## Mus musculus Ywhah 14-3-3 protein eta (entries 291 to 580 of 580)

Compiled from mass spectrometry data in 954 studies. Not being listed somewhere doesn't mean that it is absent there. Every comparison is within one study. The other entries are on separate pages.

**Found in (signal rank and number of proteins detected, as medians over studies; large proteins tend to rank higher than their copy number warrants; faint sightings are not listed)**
- AML cells | no. 790 of 5600 (1 study)
- KPK cells | no. 640 of 3700 (1 study)
- jejunum | no. 720 of 4500 (4 studies, 340 to 870)
- lung tumor | no. 770 of 5000 (2 studies, 520 to 1000)
- cardiac endothelial cells | no. 510 of 2100 (1 study)
- soleus muscle | no. 650 of 3500 (8 studies, middle half 460 to 850)
- aortic arch | no. 490 of 1900 (2 studies, 420 to 570)
- kidney | no. 800 of 5100 (25 studies, middle half 630 to 960)
- MC3T3 cells | no. 250 of 480 (1 study)
- pancreatic beta cells | no. 600 of 2700 (2 studies, 550 to 640)
- IMG microglial cells | no. 1000 of 7700 (2 studies, 840 to 1200)
- tendon | no. 630 of 3000 (2 studies, 560 to 710)
- skeletal muscle | no. 660 of 3200 (17 studies, middle half 600 to 1100)
- trachea | no. 420 of 1300 (1 study)
- cornea | no. 400 of 1100 (1 study)
- bone marrow inflammatory monocytes | no. 980 of 6700 (1 study)
- T cells | no. 860 of 5100 (4 studies, 270 to 1500)
- alveolar type 2 cells | no. 740 of 3700 (1 study)
- kidney cortex | no. 510 of 1700 (2 studies, 200 to 820)
- colon epithelium (Mus musculus with Citrobacter rodentium) | no. 980 of 6300 (1 study)
- EpH4 cells | no. 520 of 1800 (1 study)
- amniotic fluid | no. 290 of 530 (1 study)
- N9 microglia | no. 1000 of 6300 (1 study)
- heart infarct border zone | no. 680 of 2900 (1 study)
- superior mesenteric artery | no. 620 of 2400 (1 study)
- embryonic heart ventricle | no. 280 of 500 (1 study)
- saliva | no. 670 of 2700 (1 study)
- spermatocytes | no. 1100 of 7000 (1 study)
- ileum | no. 520 of 1600 (3 studies, 27 to 690)
- muscle stem cells | no. 1000 of 5900 (2 studies, 860 to 1200)
- kidney (Mus musculus with Mouse kidney parvovirus) | no. 610 of 2100 (1 study)
- oocytes and preimplantation embryos | no. 700 of 2600 (1 study)
- naive CD4+ T cells | no. 850 of 3500 (4 studies, 300 to 1800)
- cerebrospinal fluid | no. 630 of 1900 (4 studies, 210 to 1000)
- lymph node fibroblastic reticular cells | no. 780 of 2800 (1 study)
- quadriceps muscle | no. 830 of 3100 (3 studies, 700 to 1900)
- blood plasma | no. 460 of 960 (3 studies, 240 to 560)
- Y1 cells | no. 870 of 3400 (1 study)
- tibialis anterior muscle | no. 650 of 1900 (2 studies, 470 to 830)
- kidney tubules | no. 1200 of 6100 (2 studies, 1100 to 1300)
- gastrocnemius muscle | no. 890 of 3400 (5 studies, 150 to 1800)
- brown adipose tissue | no. 970 of 3800 (12 studies, middle half 820 to 1300)
- liver | no. 1100 of 4500 (90 studies, middle half 830 to 1400)
- cardiomyocytes | no. 680 of 1800 (3 studies, 600 to 930)
- pulmonary artery smooth muscle cells | no. 760 of 2200 (1 study)
- MH22a cells | no. 1300 of 6300 (1 study)
- rectus femoris muscle | no. 840 of 2700 (1 study)
- gastric epithelial cells | no. 1100 of 4400 (1 study)
- primary hepatocytes | no. 1200 of 4900 (2 studies, 790 to 1600)
- extensor digitorum longus muscle | no. 990 of 3400 (2 studies, 880 to 1100)
- muscle | no. 1000 of 3500 (1 study)
- cecal contents (microbial community with Mus musculus) | no. 730 of 1800 (1 study)
- skeletal muscle endothelial cells | no. 500 of 810 (1 study)
- flexor digitorum brevis muscle | no. 730 of 1700 (1 study)
- spinal cord stem cell cultures | no. 1300 of 4900 (1 study)
- lung endothelial cells | no. 540 of 900 (1 study)
- TtT/GF cells | no. 800 of 2000 (1 study)
- tear fluid | no. 660 of 1300 (2 studies, 600 to 710)
- cecal submucosal edema | no. 830 of 2100 (1 study)
- liver-recruited macrophages | no. 1300 of 4600 (1 study)
- cerebral microvessels | no. 910 of 2300 (1 study)
- gonadal white adipose tissue | no. 620 of 1000 (1 study)
- spermatogonia | no. 1500 of 5900 (2 studies, 870 to 2100)
- ascites | no. 770 of 1500 (2 studies, 690 to 840)
- round spermatids | no. 1600 of 6100 (2 studies, 990 to 2200)
- triceps brachii muscle | no. 920 of 2000 (1 study)
- skeletal muscle fibers | no. 890 of 1800 (1 study)
- MIN6 cells | no. 1600 of 5600 (2 studies, 840 to 2400)
- aortic root | no. 1100 of 2400 (1 study)
- hepatocytes | no. 1600 of 5300 (4 studies, 780 to 2200)
- sperm | no. 1500 of 4200 (3 studies, 1400 to 2100)
- activated CD4+ T cells | no. 2000 of 4600 (2 studies)
- lineage-negative bone marrow cells | no. 2000 of 4000 (1 study)

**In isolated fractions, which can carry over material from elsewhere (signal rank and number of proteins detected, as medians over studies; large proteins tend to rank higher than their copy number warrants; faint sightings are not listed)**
- cerebral cortex, cytosol | no. 15 of 8200 (1 study)
- hippocampus, cytosol | no. 15 of 7800 (1 study)
- cerebral cortex, synaptosomes | no. 31 of 8100 (1 study)
- cortical neuron neurites, neurites | no. 40 of 4500 (1 study)
- cortical neuron soma, soma | no. 61 of 5800 (1 study)
- striatum, synaptosomes | no. 64 of 4300 (2 studies, 43 to 84)
- cortical cultures, culture medium (Mus musculus with Human alphaherpesvirus 1) | no. 56 of 2600 (1 study)
- hippocampus, soluble fraction | no. 43 of 1500 (1 study)
- inferior colliculus, synaptosome-enriched P2 fraction | no. 96 of 4700 (1 study)
- bone marrow-derived macrophages, culture medium | no. 50 of 1200 (1 study)
- cortical cultures, culture medium | no. 73 of 2500 (1 study)
- gonadal white adipocytes, culture medium | no. 130 of 6900 (1 study)
- iKras PDAC cells, OOPS organic phase | no. 85 of 2600 (1 study)
- striatum synaptosomes, synaptosomes | no. 88 of 2500 (1 study)
- brain microvessels, microvascular fragments | no. 180 of 9100 (1 study)
- brain endothelial cells, culture medium | no. 88 of 2000 (1 study)
- small intestinal epithelial cells, cytosol | no. 150 of 4900 (1 study)
- cultured cancer cell lines, extracellular vesicles | no. 80 of 1400 (1 study)
- mesothelial cells, cytosol | no. 140 of 4200 (1 study)
- C2C12 cells, cytoplasm | no. 190 of 6900 (1 study)
- E0771 LM2 cells, plasma membrane | no. 130 of 3300 (1 study)
- tail tendon, high salt/SDS extract | no. 83 of 1100 (1 study)
- striatum, crude synaptosomes | no. 71 of 830 (1 study)
- astrocytes, culture medium | no. 150 of 3400 (1 study)
- hippocampus, plaque penumbra 2 | no. 56 of 440 (1 study)
- bone marrow c-Kit+ cells, culture medium | no. 89 of 1000 (1 study)
- MH-S cells, extracellular vesicles | no. 180 of 4300 (1 study)
- embryonic fibroblasts, cytoplasm | no. 130 of 2000 (1 study)
- stem cells, chromatin | no. 190 of 4300 (1 study)
- hippocampus, plaque penumbra 1 | no. 55 of 360 (1 study)
- cerebral cortex, synaptic fraction | no. 120 of 1700 (1 study)
- 67NR cells, extracellular vesicles | no. 69 of 510 (1 study)
- T-cell blasts, T-cell immunological synaptosomes | no. 180 of 3300 (1 study)
- pancreatic cancer cells, culture medium | no. 160 of 2800 (1 study)
- hippocampus, P2 membrane fraction | no. 170 of 2900 (1 study)
- dermal microvascular endothelial cells, extracellular vesicles | no. 190 of 3300 (1 study)
- cerebellum, synaptic membranes | no. 180 of 3000 (1 study)
- K7M2 cells, extracellular vesicles | no. 86 of 700 (1 study)
- cytotoxic T cells, culture medium | no. 110 of 1000 (1 study)
- hippocampus, senile plaques | no. 55 of 250 (1 study)
- induced regulatory T cells, cell surface | no. 170 of 2400 (1 study)
- RAW264.7 cells, culture medium | no. 94 of 680 (1 study)
- synaptosomes | no. 180 of 2300 (2 studies)
- T-cell blasts, exosomes | no. 210 of 3100 (1 study)
- hepatic stellate cells, cytosol | no. 220 of 3100 (1 study)
- brain, synaptoneurosomes | no. 260 of 4300 (1 study)
- 9091 pancreatic cancer cells, culture medium | no. 210 of 2700 (1 study)
- cancer-associated fibroblasts, culture medium | no. 240 of 3400 (1 study)
- Renca cells, extracellular vesicles | no. 120 of 840 (1 study)
- bone marrow, cytoplasm | no. 360 of 7300 (1 study)
- brain, synaptic vesicles | no. 240 of 3100 (1 study)
- hippocampus, synaptosomes | no. 240 of 3100 (5 studies, 41 to 490)
- 4T1 cells, small extracellular vesicles | no. 250 of 3300 (2 studies, 150 to 360)
- frontal cortex, synaptosomes | no. 240 of 3000 (1 study)
- hippocampus, FACS-sorted mossy fiber synaptosomes | no. 220 of 2400 (1 study)
- blood serum, extracellular vesicles (Mus musculus with Leishmania infantum) | no. 75 of 280 (1 study)
- blood plasma, extracellular vesicles | no. 160 of 1200 (2 studies, 88 to 230)
- bone marrow neutrophils, neutrophil extracellular traps | no. 310 of 4600 (1 study)
- embryonic fibroblasts, culture medium | no. 220 of 2300 (2 studies, 200 to 250)
- cerebral cortex, synaptoneurosomes | no. 350 of 5500 (2 studies, 250 to 450)
- hepatocytes, culture medium | no. 180 of 1400 (1 study)
- hippocampus, synaptic membranes | no. 260 of 2900 (1 study)
- TKE2 cells, extracellular vesicles | no. 170 of 1200 (1 study)
- MC3T3-E1 cells, matrix vesicles | no. 200 of 1600 (1 study)
- brain, extracellular vesicles | no. 210 of 1700 (4 studies, 71 to 310)
- Melan-A cells, extracellular vesicles | no. 150 of 830 (1 study)
- brain, synaptosomes | no. 230 of 1800 (1 study)
- Melan-a cells, culture medium | no. 160 of 850 (1 study)
- bone marrow neutrophils, neutrophil extracellular traps (Mus musculus with SFTS virus) | no. 360 of 4200 (1 study)
- SCLC cells, extracellular vesicles | no. 270 of 2300 (1 study)
- MC38 cells, culture medium | no. 240 of 1800 (1 study)
- brain, nucleus | no. 320 of 3100 (1 study)
- brain and spinal cord, myelin | no. 390 of 4400 (1 study)
- prefrontal cortex, synaptic membranes | no. 330 of 3100 (1 study)
- Tm1 cells, culture medium | no. 180 of 940 (1 study)
- striatum, extracellular vesicles | no. 180 of 790 (1 study)
- brain, mitochondria | no. 300 of 2400 (3 studies, 190 to 370)
- embryonic fibroblasts, membranes | no. 390 of 3700 (1 study)
- HCA1 hepatocellular carcinoma cells, extracellular vesicles | no. 150 of 560 (1 study)
- 4T1 cells, big extracellular vesicles | no. 160 of 620 (1 study)
- B16-F10 cells, extracellular vesicles | no. 250 of 1400 (2 studies, 110 to 400)
- lung, extracellular vesicles | no. 340 of 2600 (1 study)
- cytotoxic T cells, extracellular vesicles | no. 220 of 1100 (2 studies, 110 to 340)
- cortical neurons, axons | no. 240 of 1100 (1 study)
- GT1-7 cells, light organelle pellet | no. 420 of 3500 (1 study)
- tail tendon, soluble fraction | no. 360 of 2600 (1 study)
- 4T1 cells, extracellular vesicles | no. 240 of 1100 (1 study)
- embryonic stem cells, cytosol | no. 420 of 3300 (1 study)
- T cells, extracellular vesicles | no. 180 of 620 (1 study)
- dental epithelium, nucleus | no. 330 of 2000 (1 study)
- heart, mitochondria | no. 330 of 2000 (1 study)
- embryonic stem cells, chromatin | no. 600 of 6100 (2 studies, 150 to 1000)
- GT1-7 cells, mitochondria | no. 460 of 3400 (1 study)
- MIN6 cells, culture medium | no. 270 of 1100 (1 study)
- bone marrow-derived macrophages, extracellular vesicles | no. 240 of 830 (1 study)
- lung, insoluble fraction | no. 380 of 2000 (1 study)
- spinal cord, insoluble fraction | no. 540 of 3800 (1 study)
- striatum, synaptic membranes | no. 460 of 2700 (2 studies, 200 to 720)
- macrophages, ribosomes | no. 340 of 1400 (1 study)
- Neuro-2a cells, soluble fraction | no. 320 of 1300 (1 study)
- lung, soluble fraction | no. 400 of 1900 (1 study)
- primary myoblasts, cytoplasm | no. 560 of 3800 (1 study)
- small intestinal epithelial cells, membranes | no. 740 of 6400 (1 study)
- brain, membranes | no. 570 of 3700 (4 studies, 93 to 850)
- B16-F1 cells, extracellular vesicles | no. 360 of 1500 (1 study)
- mesothelial cells, membranes | no. 770 of 6000 (1 study)
- embryonic stem cells, acid-extracted histones | no. 350 of 1200 (1 study)
- pancreas, soluble fraction | no. 680 of 4000 (1 study)
- bone marrow, membranes | no. 1000 of 8500 (1 study)
- liver, extracellular vesicles | no. 400 of 1400 (1 study)
- B16-F1R2 cells, extracellular vesicles | no. 420 of 1500 (1 study)
- embryonic stem cells, nucleus | no. 710 of 4200 (3 studies, 580 to 710)
- embryonic stem cells, mitotic chromosomes | no. 610 of 3100 (1 study)
- bone marrow-derived dendritic cells, phagosomes | no. 530 of 2300 (1 study)
- brain, myelin | no. 450 of 1600 (1 study)
- intestinal organoids, mitochondria | no. 610 of 2700 (1 study)
- heart, membranes | no. 820 of 4900 (1 study)
- epiblast stem cells, chromatin | no. 750 of 4000 (1 study)
- brain endothelial cells, extracellular vesicles | no. 880 of 4900 (1 study)
- liver, cytoplasm | no. 1000 of 6600 (1 study)
- gastrocnemius muscle, soluble fraction | no. 870 of 4300 (1 study)
- lung, integral membranes | no. 620 of 2200 (1 study)
- embryonic stem cells, nuclear extract | no. 730 of 2700 (1 study)
- 8661 pancreatic cancer cells, culture medium | no. 740 of 2600 (1 study)
- primary hepatocytes, culture medium | no. 820 of 2900 (1 study)
- C2C12 cells, nucleus | no. 1200 of 5800 (1 study)
- heart left ventricle, soluble fraction | no. 980 of 3800 (1 study)
- early differentiated embryonic stem cells, chromatin | no. 1100 of 4200 (1 study)
- liver, membranes | no. 1000 of 3400 (1 study)
- liver, post-nuclear supernatant | no. 1100 of 3800 (1 study)
- hepatic stellate cells, membranes | no. 1200 of 3900 (1 study)
- pluripotent stem cells, chromatin | no. 1600 of 5600 (1 study)
- lung, nuclear extract | no. 2000 of 7400 (1 study)

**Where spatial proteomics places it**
- cytosol | RAW264.7 cells
- cytoplasm | liver

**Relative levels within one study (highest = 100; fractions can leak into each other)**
- cerebellum 100, telencephalon 79, spleen 53, kidney 37, down to skeletal muscle 30
- brain 100, kidney 33, liver 22
- intestinal smooth muscle 100, intestinal villus 31, intestinal crypt (Paneth cell-enriched) 17
- thymus 100, lung 85, spleen 61, kidney 4
- 4-cell embryo 100, morula 88, late 2-cell embryo 87, MII oocytes 81, down to blastocyst 39
- microglia 100, cultured microglia 56, BV-2 cells 18
- brain 100, kidney 18, liver 17
- brain 100, spleen 41, bone marrow 38, lung 36, down to liver 12
- dorsal root ganglion 100, dorsal spinal cord 91, sciatic nerve 79, paw skin 28
- fractions of neural stem cells: cytosol 100, whole 51, nucleus 19

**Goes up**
- anti-IgM (40 h) vs naive — B cells purified from lymph nodes of adult C57BL/6 mice — 1.5-fold (n=3)
- H. pylori gavage (4 weeks) vs water gavage — serum of mice — 1.6-fold (n=6)
- high-fat diet vs normal chow diet — interscapular brown adipose tissue of mice — 1.4-fold (n=4)
- 8 weeks high-fat diet vs 8 weeks regular chow — epididymal visceral white adipose tissue of mice — 5.3-fold (n=5)
- 4 weeks high-fat diet then 4 weeks chow vs 8 weeks regular chow — epididymal visceral white adipose tissue of mice — 5.5-fold (n=5)
- Bud23 knockout (Mck-Cre) vs Cre-negative littermate control — hearts of 26-day-old Bud23 fl/fl mice — 1.6-fold (n=3)
- heterozygous Chchd10 mutant knock-in vs wild type — heart tissue of mice — 1.3-fold (n=4)
- day 4 neutrophils vs day 0 progenitors, control cells — neutrophils differentiated from mouse Hoxb8 cells for 4 days vs mouse Hoxb8 cell-derived progenitors, before differentiation — 2.1-fold (n=3)
- unilateral ureteral obstruction vs sham operation — kidney of adult mice — 2.4-fold (n=5)
- CCl4 vs olive oil control — liver of male C57BL/6 mice — 1.5-fold (n=3)
- NRF1 knockout vs control — liver of adult C57BL/6 mice — 1.6-fold (n=12)
- hepatocyte Tsc1 knockout with RagA GTP vs wild type — livers of adult female mice after 24 h fasting — 1.3-fold (n=4)
- advanced NASH (fibrotic) vs normal — liver of mice — 1.6-fold (n=8)
- high-fat diet vs regular chow diet, 3 months — liver of Ldlr-deficient mice — 2.2-fold (n=6)
- high-fat diet vs regular chow diet, 6 months — liver of Ldlr-deficient mice — 1.6-fold (n=6)
- hepatocyte-specific Atg7 knockout vs control — cytoplasmic fraction of livers from 3-month-old C57BL/6 mice — 2.2-fold
- hepatocyte Atg7 knockout with p62 S351A vs control — cytoplasmic fraction of livers from 3-month-old C57BL/6 mice — 1.7-fold
- fast food-mimicking diet vs low-fat diet, both at 22 °C for 24 weeks — liver of adult male mice — 1.5-fold (n=6)
- IgE and IL-33 vs untreated — cultured primary mouse mast cells — 1.5-fold (n=4)
- IgE, IL-4 and IL-33 vs untreated — cultured primary mouse mast cells — 1.9-fold (n=4)
- lean-mouse adipocyte EVs (ultracentrifugation) vs vehicle — SILAC heavy-labelled mouse MIN6 insulinoma cells — 1.6-fold (n=4)
- obese-mouse adipocyte EVs (ultracentrifugation) vs vehicle — SILAC heavy-labelled mouse MIN6 insulinoma cells — 1.7-fold (n=4)
- E17 vs E15.5 — polysome fraction from neocortex of CD-1 mice — 1.6-fold (n=3)
- 24 h 2D culture of primary hepatocytes vs whole liver — primary hepatocytes isolated from liver of adult male C57BL/6NTac mice and 2D-cultured vs liver of adult male C57BL/6NTac mice — 2-fold (n=8)
- Pkp2 conditional knockout vs control — right ventricle of mice — 1.4-fold (n=5)
- activated (CD11a-positive) vs control (CD11a-negative) CD4+ T cells, in wild-type mice — flow-sorted splenic CD4+ T cells from Plasmodium chabaudi-infected mice at day 6 of infection — 1.5-fold (n=3)
- smooth muscle-specific LRP1 knockout vs wild type — superior mesenteric artery of 14-week-old mice — 1.7-fold (n=4)
- corneal abrasion (18 h) vs basal, in Pax6+/+ mice — tears of adult female mice — 1.8-fold (n=5)
- corneal abrasion (18 h) vs basal, in Pax6+/+ mice — tears of adult male mice — 1.6-fold (n=5)
- Pax6+/- mutant vs Pax6+/+ control, basal tears — tears of adult female mice — 1.5-fold (n=5)
- human aromatase overexpression (AROM+) vs wild type — testis of 11-month-old male mice — 1.5-fold (n=3)
- NHWD870 (4 mg/kg, 3 weeks) vs untreated — testis of six-week-old male C57 mice — 1.5-fold (n=3)

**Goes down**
- trametinib plus nintedanib (7 days) vs untreated — secreted proteins in concentrated culture supernatant of mouse 9091 pancreatic cancer cells — 1.5-fold (n=3)
- day 17 vs day 15 — amniotic fluid of mouse fetuses — 6.9-fold (n=3)
- LPS + IL-4 stimulation vs naive — primary B cells from mouse lymph nodes, activated in culture — 2.1-fold (n=3)
- 3 months vs 1 month old, wild type — crude synaptic vesicle fraction from brains of mice — 1.8-fold (n=3)
- LPS (48 h) vs unchallenged, mannose receptor knockout mice — bronchoalveolar lavage fluid of mice — 1.4-fold
- CD3/CD28 activation for 24 h vs non-stimulated, empty vector — primary CD4+ T cells from mice transduced with an empty vector — 1.5-fold (n=4)
- CD3/CD28 activation for 48 h vs non-stimulated, empty vector — primary CD4+ T cells from mice transduced with an empty vector — 1.7-fold (n=4)
- wild-type C. rodentium-attached cells (6 dpi) vs uninfected — EpCAM+ colonic epithelial cells sorted from distal colon of C57BL/6 mice — 1.8-fold (n=3)
- CRM12 C. rodentium-attached cells (6 dpi) vs uninfected — EpCAM+ colonic epithelial cells sorted from distal colon of C57BL/6 mice — 1.8-fold (n=3)
- C. rodentium-attached vs non-attached cells, wild-type infection at 6 dpi — EpCAM+ colonic epithelial cells sorted from distal colon of C57BL/6 mice — 1.3-fold (n=3)
- C. rodentium-attached vs non-attached cells, CRM12 infection at 6 dpi — EpCAM+ colonic epithelial cells sorted from distal colon of C57BL/6 mice — 1.3-fold (n=3)
- ZNG1 mutant vs wild type, both with Beng50 — cultured mouse cells with mutant ZNG1 vs cultured mouse cells with wild-type ZNG1 — 1.5-fold (n=4)
- CYLD-deficient vs wild-type, day 3 of reprogramming — mouse embryonic fibroblasts and early iPSC colonies during reprogramming with Yamanaka factors — 2.1-fold (n=3)
- CYLD-deficient vs wild-type, day 4 of reprogramming — mouse embryonic fibroblasts and early iPSC colonies during reprogramming with Yamanaka factors — 2.6-fold (n=3)
- wild-type Citrobacter rodentium infection vs uninfected — intestinal epithelial cells isolated from the colon of mice — 1.5-fold (n=2)
- zygotene vs leptotene spermatocytes — sorted male germ cells from mouse testis — 1.5-fold (n=3)

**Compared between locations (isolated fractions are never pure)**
- brain capillary fraction vs whole brain lysate — Mus musculus — 9.8-fold lower (n=4)
- isolated brain endothelial cells vs full brain tissue — Mus musculus — 2.7-fold lower (n=4)
- GFP-positive interneurons vs GFP-negative cells, both from sham mice — Mus musculus — 1.9-fold lower (n=6)
- GFP-positive interneurons vs GFP-negative cells, both sham — Mus musculus — 2.4-fold lower (n=6)
- crypt region (Paneth cell-enriched) vs smooth muscle — laser-capture microdissected regions of mouse small intestine — 5.3-fold lower (n=3)
- kidney vs brain — Mus musculus — 3-fold lower (n=2)
- kidney vs brain — Mus musculus — 5.8-fold lower (n=2)
- kidney vs liver, ZT7 — Mus musculus nuclear extract — 1.6-fold higher (n=3)
- liver vs brain — Mus musculus — 4.6-fold lower (n=2)
- liver vs brain — Mus musculus — 6-fold lower (n=2)
- lung vs kidney — Mus musculus — 20-fold higher (n=3)
- lung vs liver — Mus musculus membranes — 2.5-fold higher (n=3)
- lung vs liver, ZT7 — Mus musculus nuclear extract — 8.2-fold higher (n=3)
- lung vs liver, ZT10 — Mus musculus nuclear extract — 4.7-fold higher (n=3)
- nucleus vs whole cell input — mouse neural stem cells — 2.8-fold lower (n=4)
- nucleus vs cytosol — mouse neural stem cells — 5.5-fold lower (n=4)
- pDC vs cDC2 — Mus musculus — 1.5-fold lower (n=4)
- right atrium vs right ventricle — heart tissue of mice — 1.5-fold higher (n=3)
- epithelial cell-enriched fraction vs whole jejunum tissue — Mus musculus — 1.6-fold lower (n=9)
- TIS vs parental cell lysate — Mus musculus T-cell blasts — 3.9-fold higher (n=3)
- exosomes vs parental cell lysate — Mus musculus T-cell blasts — 4-fold higher (n=3)
- TIS vs parental cell lysate — Mus musculus T-cell blasts — 5.4-fold higher (n=3)
- exosomes vs parental cell lysate — Mus musculus T-cell blasts — 2-fold higher (n=3)

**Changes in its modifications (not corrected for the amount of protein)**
- S25 phosphorylation (P68510): pilocarpine-induced status epilepticus vs mock treatment, both 4 h after, diazepam given to both — hippocampus of adult male C57BL/6N mice — 1.8-fold lower (n=4)